## Negative-mode cortical lipids in male PS19 tauopathy mice versus non-transgenic mice

PS19 mice carry a human tau transgene with the P301S mutation and develop tau aggregates and neurodegeneration. Their cortex at about 9.5 months is compared with that of non-transgenic mice, with both groups given only corn oil so that microglial DGAT1 and DGAT2 remain intact. The negative-mode panel includes bis(monoacylglycero)phosphate (BMP), a lipid specific to late endosomes and lysosomes.

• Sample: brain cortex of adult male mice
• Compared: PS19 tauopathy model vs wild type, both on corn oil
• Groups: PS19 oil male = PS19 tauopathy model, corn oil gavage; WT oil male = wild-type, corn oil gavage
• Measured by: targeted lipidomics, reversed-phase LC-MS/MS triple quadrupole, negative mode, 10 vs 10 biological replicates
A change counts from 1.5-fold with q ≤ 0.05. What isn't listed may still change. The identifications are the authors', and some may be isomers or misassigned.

Of 92 compounds compared, 1 was higher and none lower in “PS19 oil male” than in “WT oil male”.

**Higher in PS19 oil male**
• BMP 16:0_18:1 | 1.5-fold, 10/10 agree

BMP 16:0_18:1, which rises, is a marker of the endolysosomal compartment, in keeping with lipid accumulating in endosomes and lysosomes of brain myeloid cells in tauopathy. Because whole cortex was analysed, changes in cell composition may also contribute.